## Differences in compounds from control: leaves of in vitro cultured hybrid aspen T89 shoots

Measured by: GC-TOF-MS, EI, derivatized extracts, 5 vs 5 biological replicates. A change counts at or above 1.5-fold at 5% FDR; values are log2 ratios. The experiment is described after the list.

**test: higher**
Cellotriose [+6.5, q=4e-05]
Raffinose [+6.2, q=0.008]
Galactinol [+5.4, q=0.0008]
3-Aminopiperidin-2-one [+5.4, q=0.04]
Heptacosane [+4.5, q=1e-06]
Catechin [+4.2, q=5e-06]
Ornithine [+3.4, q=0.03]
Tryptophan [+3.0, q=0.01]
Arginine [+2.7, q=0.03]
Citric acid [+2.6, q=0.002]
Histidine [+2.1, q=0.02]
1-Aminocyclopropanecarboxylic acid [+2.0, q=0.04]
Glutamine [+1.9, q=0.02]
Asparagine [+1.8, q=0.01]
Glyceric acid [+1.8, q=0.001]
Fructose [+1.2, q=0.01]
Saccharic acid [+1.1, q=0.02]
Aconitic acid [+1.0, q=0.04]
Malic acid [+1.0, q=0.01]
Ribose [+0.9, q=0.02]
2-Oxoglutaric acid [+0.8, q=0.04]
Spermidine [+0.8, q=0.01]
Sucrose [+0.7, q=0.04]
Arabinose [+0.6, q=0.01]

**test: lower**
Pipecolic acid [-3.5, q=0.003]
Quinic acid [-2.6, q=0.03]
1-Caffeoylquinic acid [-2.0, q=0.002]
Tyrosine [-2.0, q=0.002]
Chlorogenic acid [-1.5, q=0.0006]
beta-Sitosterol [-1.5, q=0.01]
Tryptamine [-1.1, q=0.04]
Methionine [-1.0, q=0.02]
Ribitol [-1.0, q=0.005]
Shikimic acid [-0.9, q=0.01]
Glucuronolactone [-0.8, q=0.009]
Linoleic acid [-0.8, q=0.02]
Glucuronic acid [-0.8, q=0.003]
Glycerol [-0.6, q=0.01]
Phosphoric acid [-0.6, q=0.01]

The comparison: 2.0% PEG6000 vs no PEG6000 in wild type. Wild-type hybrid aspen shoots were grown in vitro for one week on medium containing 2% polyethylene glycol 6000 or no PEG. PEG is a large, non-penetrating polymer that lowers the water potential of the medium and so mimics drought. Leaf metabolites were compared by GC-MS after derivatization.

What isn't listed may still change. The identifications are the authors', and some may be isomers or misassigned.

Galactinol, the galactose donor for the raffinose-family oligosaccharides that plants accumulate as osmoprotectants, and raffinose, the first of these, rise many-fold under PEG. Arginine and ornithine rise together with 3-aminopiperidin-2-one, the lactam of ornithine, while quinic acid, 1-caffeoylquinic acid and chlorogenic acid fall. Very large folds here come from compounds near the detection limit in unstressed leaves.